# Protein abundance in Castellaniella sp. MT123 grown aerobically at pH 7.5 (1 to 276 of 1657)

Castellaniella sp. strain MT123 is a denitrifying bacterium isolated from acidic, nitrate-contaminated groundwater. Here it was grown aerobically on lactate in a defined mineral medium buffered to neutral pH 7.5 with MOPS and harvested in mid-log phase. The strain grows well under mildly acidic conditions, so this neutral-pH culture is the reference state for the acid comparisons.

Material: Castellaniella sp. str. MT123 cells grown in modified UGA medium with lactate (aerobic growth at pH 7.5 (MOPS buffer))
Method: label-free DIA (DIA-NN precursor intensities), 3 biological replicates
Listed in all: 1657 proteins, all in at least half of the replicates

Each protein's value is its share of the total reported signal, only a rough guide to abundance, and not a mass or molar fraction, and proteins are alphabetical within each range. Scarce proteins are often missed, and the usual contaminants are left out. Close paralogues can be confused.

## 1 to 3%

| gene | name |
| --- | --- |
| GFF1748 | Flagellin 2 |
| GFF2217 | Alkyl hydroperoxide reductase subunit C |
| GFF2249 | 60 kDa chaperonin |
| GFF2297 | ATP synthase subunit beta 1 |
| GFF2299 | ATP synthase subunit alpha |
| GFF2831 | Elongation factor Tu |
| GFF315 | Outer membrane protein A |
| GFF640 | Outer membrane porin protein |
| GFF866 | Leucine-, isoleucine-, valine-, threonine-, and alanine-binding protein |
| GFF926 | Glutamate/aspartate import solute-binding protein |

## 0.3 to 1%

| gene | protein name |
| --- | --- |
| GFF1125 | Glyceraldehyde-3-phosphate dehydrogenase |
| GFF135 | Chaperone protein ClpB |
| GFF1457 | Ketol-acid reductoisomerase (NADP(+)) |
| GFF1461 | Polyribonucleotide nucleotidyltransferase |
| GFF1528 | Nitrous-oxide reductase |
| GFF1545 | Malate dehydrogenase |
| GFF1549 | Succinate dehydrogenase flavoprotein subunit |
| GFF1552 | Citrate synthase |
| GFF1554 | 2-oxoglutarate dehydrogenase E1 component |
| GFF1555 | Dihydrolipoyllysine-residue succinyltransferase component of 2-oxoglutarate dehydrogenase complex |
| GFF1642 | Phosphoenolpyruvate synthase |
| GFF1651 | Outer membrane protein assembly factor BamA |
| GFF1658 | Elongation factor Ts |
| GFF1659 | 30S ribosomal protein S2 |
| GFF1669 | Pyruvate dehydrogenase E1 component |
| GFF1724 | Succinate--CoA ligase |
| GFF1838 | Putative aliphatic sulfonates-binding protein |
| GFF1842 | C4-dicarboxylate-binding periplasmic protein DctP |
| GFF1860 | Trigger factor |
| GFF1869 | hypothetical protein |
| GFF1897 | Superoxide dismutase |
| GFF1970 | Leucine-, isoleucine-, valine-, threonine-, and alanine-binding protein |
| GFF1976 | Leucine-, isoleucine-, valine-, threonine-, and alanine-binding protein |
| GFF2204 | Outer membrane protein P6 |
| GFF2248 | 10 kDa chaperonin |
| GFF2264 | L-methionine gamma-lyase |
| GFF2288 | L-lactate dehydrogenase |
| GFF2351 | Alpha-keto acid-binding periplasmic protein TakP |
| GFF2395 | Phosphomethylpyrimidine synthase |
| GFF2594 | Aconitate hydratase A |
| GFF2705 | Acetyl-CoA acetyltransferase |
| GFF2835 | 50S ribosomal protein L1 |
| GFF2836 | 50S ribosomal protein L10 |
| GFF2838 | DNA-directed RNA polymerase subunit beta |
| GFF2839 | DNA-directed RNA polymerase subunit beta' |
| GFF2870 | Elongation factor G |
| GFF2893 | 50S ribosomal protein L5 |
| GFF2907 | DNA-directed RNA polymerase subunit alpha |
| GFF295 | Alkyl hydroperoxide reductase subunit C |
| GFF308 | 30S ribosomal protein S1 |
| GFF342 | Isocitrate dehydrogenase |
| GFF378 | Chaperone protein DnaK |
| GFF554 | Periplasmic serine endoprotease DegP |
| GFF582 | hypothetical protein |
| GFF590 | Leu/Ile/Val-binding protein |
| GFF793 | D-methionine-binding lipoprotein MetQ |
| GFF861 | Glutamate dehydrogenase |

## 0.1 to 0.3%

| symbol | protein |
| --- | --- |
| GFF1000 | Phosphoenolpyruvate carboxylase |
| GFF1062 | L-cystine-binding protein TcyA |
| GFF1069 | Respiratory nitrate reductase 1 alpha chain |
| GFF1083 | TRAP-T-associated universal stress protein TeaD |
| GFF1106 | hypothetical protein |
| GFF1120 | NADP-dependent malic enzyme |
| GFF1124 | Transketolase 1 |
| GFF1130 | hypothetical protein |
| GFF1135 | Carbamoyl-phosphate synthase large chain |
| GFF1144 | ATP-dependent zinc metalloprotease FtsH |
| GFF1195 | 4-hydroxy-tetrahydrodipicolinate synthase |
| GFF1196 | Outer membrane protein assembly factor BamC |
| GFF1236 | Mercuric reductase |
| GFF1257 | Sulfite reductase |
| GFF1258 | Sulfite reductase |
| GFF1295 | Aspartate kinase |
| GFF131 | Transcription termination factor Rho |
| GFF132 | NADP-specific glutamate dehydrogenase |
| GFF1322 | Fructose-bisphosphate aldolase |
| GFF1323 | Phosphoribosylaminoimidazole-succinocarboxamide synthase |
| GFF1348 | Acetyl-coenzyme A synthetase |
| GFF1350 | Electron transfer flavoprotein-ubiquinone oxidoreductase |
| GFF1367 | putative succinyl-CoA:3-ketoacid coenzyme A transferase subunit A |
| GFF1368 | putative succinyl-CoA:3-ketoacid coenzyme A transferase subunit B |
| GFF1374 | Enolase |
| GFF1446 | D-beta-hydroxybutyrate dehydrogenase |
| GFF1460 | 30S ribosomal protein S15 |
| GFF1536 | Elongation factor P |
| GFF1539 | Aconitate hydratase B |
| GFF1542 | 2-methylcitrate dehydratase |
| GFF1543 | 2-methylcitrate synthase |
| GFF1550 | Succinate dehydrogenase iron-sulfur subunit |
| GFF1553 | NADP-dependent malic enzyme |
| GFF1556 | Dihydrolipoyl dehydrogenase |
| GFF1592 | Acetoacetyl-CoA reductase |
| GFF1598 | Alpha-ketoglutaric semialdehyde dehydrogenase |
| GFF1622 | Sulfide dehydrogenase [flavocytochrome c] flavoprotein chain |
| GFF1650 | Chaperone protein Skp |
| GFF1667 | Dihydrolipoyl dehydrogenase |
| GFF1668 | Dihydrolipoyllysine-residue acetyltransferase component of pyruvate dehydrogenase complex |
| GFF1686 | hypothetical protein |
| GFF1692 | Aspartate-semialdehyde dehydrogenase |
| GFF17 | Alanine--tRNA ligase |
| GFF1723 | Succinate--CoA ligase |
| GFF1779 | Phenylalanine--tRNA ligase beta subunit |
| GFF1780 | Phenylalanine--tRNA ligase alpha subunit |
| GFF1794 | Threonine--tRNA ligase |
| GFF1796 | Beta-ketothiolase BktB |
| GFF1810 | GMP synthase [glutamine-hydrolyzing] |
| GFF1813 | Inosine-5'-monophosphate dehydrogenase |
| GFF1816 | hypothetical protein |
| GFF1820 | Phosphoribosylformylglycinamidine synthase |
| GFF1855 | Aromatic-amino-acid aminotransferase |
| GFF1857 | Lon protease |
| GFF1858 | ATP-dependent Clp protease ATP-binding subunit ClpX |
| GFF1872 | Nitrate transport protein NrtA |
| GFF1883 | Leu/Ile/Val-binding protein |
| GFF1888 | Peptidyl-prolyl cis-trans isomerase C |
| GFF1904 | Adenylate kinase |
| GFF1910 | Argininosuccinate synthase |
| GFF1948 | Leucine-, isoleucine-, valine-, threonine-, and alanine-binding protein |
| GFF1956 | Vitamin B12-dependent ribonucleoside-diphosphate reductase |
| GFF1957 | Cytochrome c-552 |
| GFF1962 | Fumarate hydratase class II |
| GFF1972 | sn-glycerol-3-phosphate-binding periplasmic protein UgpB |
| GFF1977 | DNA protection during starvation protein 2 |
| GFF1987 | 3-hydroxylaminophenol mutase |
| GFF2002 | Nopaline-binding periplasmic protein |
| GFF2055 | PE-PGRS family protein PE PGRS18 |
| GFF2076 | Peptidyl-prolyl cis-trans isomerase D |
| GFF2081 | Argininosuccinate lyase |
| GFF2125 | Leu/Ile/Val-binding protein |
| GFF2152 | RNA polymerase sigma factor RpoD |
| GFF2156 | Adenylosuccinate synthetase |
| GFF2158 | Modulator of FtsH protease HflC |
| GFF2159 | Modulator of FtsH protease HflK |
| GFF2164 | Outer membrane protein assembly factor BamB |
| GFF2170 | Nucleoside diphosphate kinase |
| GFF2171 | Valine--tRNA ligase |
| GFF2173 | Metalloprotease TldD |
| GFF2175 | DNA-binding protein H-NS, plasmid |
| GFF2177 | Aminopeptidase N |
| GFF2198 | Proline--tRNA ligase |
| GFF2203 | Dipeptidyl-peptidase 5 |
| GFF2216 | Alkyl hydroperoxide reductase subunit F |
| GFF222 | DNA-binding protein HU-beta |
| GFF2258 | Riboflavin biosynthesis protein RibBA |
| GFF2265 | NAD(P) transhydrogenase subunit alpha part 1 |
| GFF2280 | Methyl-accepting chemotaxis protein III |
| GFF2289 | Putative L-lactate dehydrogenase operon regulatory protein |
| GFF229 | Leucine-, isoleucine-, valine-, threonine-, and alanine-binding protein |
| GFF2298 | ATP synthase gamma chain |
| GFF2300 | ATP synthase subunit delta |
| GFF2301 | ATP synthase subunit b |
| GFF2318 | putative enoyl-CoA hydratase echA8 |
| GFF2329 | Enoyl-[acyl-carrier-protein] reductase |
| GFF2341 | Serine hydroxymethyltransferase 1 |
| GFF2352 | Metalloprotease PmbA |
| GFF2359 | hypothetical protein |
| GFF2365 | Biotin carboxylase |
| GFF2382 | Arginine biosynthesis bifunctional protein ArgJ |
| GFF2404 | Rod shape-determining protein MreB |
| GFF2457 | Putative amino-acid ABC transporter-binding protein YhdW |
| GFF2469 | Cyanophycin synthetase |
| GFF2477 | Aspartate--tRNA(Asp/Asn) ligase |
| GFF2509 | Copper-containing nitrite reductase |
| GFF252 | putative FAD-linked oxidoreductase |
| GFF2531 | S-adenosylmethionine synthase |
| GFF254 | putative FAD-linked oxidoreductase |
| GFF2543 | Adenosylhomocysteinase |
| GFF255 | Phospho-2-dehydro-3-deoxyheptonate aldolase, Phe-sensitive |
| GFF2617 | hypothetical protein |
| GFF2618 | Acid shock protein |
| GFF2646 | L-cystine-binding protein FliY |
| GFF2657 | Malate synthase G |
| GFF2679 | C4-dicarboxylate-binding periplasmic protein DctP |
| GFF2685 | Solute-binding protein |
| GFF2711 | Thiol:disulfide interchange protein DsbA |
| GFF2713 | Arginine--tRNA ligase |
| GFF2742 | hypothetical protein |
| GFF2757 | Stringent starvation protein A |
| GFF2758 | Cytochrome c1 |
| GFF2794 | L-cystine-binding protein FliY |
| GFF2816 | UDP-glucose 6-dehydrogenase |
| GFF2826 | Cold shock protein CspA |
| GFF2833 | Transcription termination/antitermination protein NusG |
| GFF2834 | 50S ribosomal protein L11 |
| GFF2837 | 50S ribosomal protein L7/L12 |
| GFF2848 | Leucine-, isoleucine-, valine-, threonine-, and alanine-binding protein |
| GFF2868 | 30S ribosomal protein S12 |
| GFF2869 | 30S ribosomal protein S7 |
| GFF2872 | 30S ribosomal protein S10 |
| GFF2873 | 50S ribosomal protein L3 |
| GFF2874 | 50S ribosomal protein L4 |
| GFF2875 | 50S ribosomal protein L23 |
| GFF2876 | 50S ribosomal protein L2 |
| GFF2878 | 50S ribosomal protein L22 |
| GFF2879 | 30S ribosomal protein S3 |
| GFF2891 | 50S ribosomal protein L14 |
| GFF2896 | 50S ribosomal protein L6 |
| GFF2897 | 50S ribosomal protein L18 |
| GFF2900 | 50S ribosomal protein L15 |
| GFF2904 | 30S ribosomal protein S13 |
| GFF2906 | 30S ribosomal protein S4 |
| GFF2908 | 50S ribosomal protein L17 |
| GFF2918 | 1-(5-phosphoribosyl)-5-[(5-phosphoribosylamino)me thylideneamino] imidazole-4-carboxamide isomerase |
| GFF293 | 50S ribosomal protein L19 |
| GFF2937 | Ferredoxin-dependent glutamate synthase 1 |
| GFF2941 | putative 3-hydroxyacyl-CoA dehydrogenase |
| GFF2958 | Cytochrome c-555 |
| GFF2977 | Transcription termination/antitermination protein NusA |
| GFF2978 | Translation initiation factor IF-2 |
| GFF298 | Electron transfer flavoprotein subunit beta |
| GFF3001 | 30S ribosomal protein S6 |
| GFF3004 | 50S ribosomal protein L9 |
| GFF3007 | PhoH-like protein |
| GFF3010 | Glutamate-pyruvate aminotransferase AlaC |
| GFF3053 | DNA gyrase subunit B |
| GFF3054 | DNA polymerase III subunit beta |
| GFF311 | Histidinol-phosphate aminotransferase |
| GFF314 | DNA gyrase subunit A |
| GFF466 | hypothetical protein |
| GFF480 | Bifunctional purine biosynthesis protein PurH |
| GFF490 | Septum site-determining protein MinD |
| GFF521 | Protein YceI |
| GFF542 | Methylmalonate-semialdehyde dehydrogenase [acylating] |
| GFF545 | Cytosol aminopeptidase |
| GFF559 | Acyl carrier protein |
| GFF570 | Ribonuclease E |
| GFF594 | putative parvulin-type peptidyl-prolyl cis-trans isomerase |
| GFF614 | L-cystine-binding protein FliY |
| GFF632 | NADH-quinone oxidoreductase chain 3 |
| GFF635 | NADH-quinone oxidoreductase subunit D |
| GFF636 | NADH-quinone oxidoreductase chain 5 |
| GFF65 | Chemotaxis protein CheA |
| GFF699 | Chaperone protein HtpG |
| GFF734 | 50S ribosomal protein L25 |
| GFF779 | Glycine--tRNA ligase beta subunit |
| GFF785 | Chaperone SurA |
| GFF792 | Glutamine-binding periplasmic protein |
| GFF800 | Alpha-xylosidase |
| GFF806 | Protein translocase subunit SecA |
| GFF831 | hypothetical protein |
| GFF868 | Methionine import ATP-binding protein MetN 2 |
| GFF869 | High-affinity branched-chain amino acid transport ATP-binding protein LivF |
| GFF896 | Carboxy-terminal processing protease CtpB |
| GFF932 | L-threonine dehydratase biosynthetic IlvA |

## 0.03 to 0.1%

| gene name | description |
| --- | --- |
| GFF1001 | Dihydroxy-acid dehydratase |
| GFF1014 | hypothetical protein |
| GFF1111 | hypothetical protein |
| GFF1289 | Peptidyl-prolyl cis-trans isomerase B |
| GFF1451 | Solute-binding protein |
| GFF1455 | Acetolactate synthase isozyme 3 large subunit |
| GFF1522 | Glutamate/aspartate import solute-binding protein |
| GFF1671 | Response regulator protein TmoT |
| GFF1729 | Protein RecA |
| GFF1865 | 2,3,4,5-tetrahydropyridine-2,6-dicarboxylate N-succinyltransferase |
| GFF1949 | 3-hydroxybenzoate 4-monooxygenase |
| GFF2290 | L-lactate permease |
| GFF2302 | ATP synthase subunit c |
| GFF2349 | 30S ribosomal protein S9 |
| GFF2471 | 2-aminoadipate transaminase |
| GFF2654 | Acetylornithine aminotransferase |
| GFF2759 | Cytochrome b/c1 |
| GFF2760 | Ubiquinol-cytochrome c reductase iron-sulfur subunit |
| GFF2892 | 50S ribosomal protein L24 |
| GFF2895 | 30S ribosomal protein S8 |
| GFF2898 | 30S ribosomal protein S5 |
| GFF296 | 3-methylmercaptopropionyl-CoA dehydrogenase |
| GFF2989 | Histidine-binding periplasmic protein |
| GFF3008 | Putative peroxiredoxin bcp |
| GFF3011 | Homoserine dehydrogenase |
| GFF3012 | Threonine synthase |
| GFF586 | Leucine-, isoleucine-, valine-, threonine-, and alanine-binding protein |
| GFF633 | NADH-quinone oxidoreductase subunit F |
| GFF654 | Glycine dehydrogenase (decarboxylating) |
| GFF759 | UDP-N-acetyl-D-glucosamine 6-dehydrogenase |
| GFF891 | Protein-export protein SecB |
| GFF952 | Methionine synthase |

Flagellin, the GroEL chaperonin, elongation factor Tu and ATP synthase subunits are among the most abundant proteins, as expected for a motile, actively growing bacterium. Periplasmic binding proteins for branched-chain amino acids and for glutamate/aspartate also rank highly, which fits the high expression typical of ABC transporter substrate-binding proteins in Gram-negative bacteria.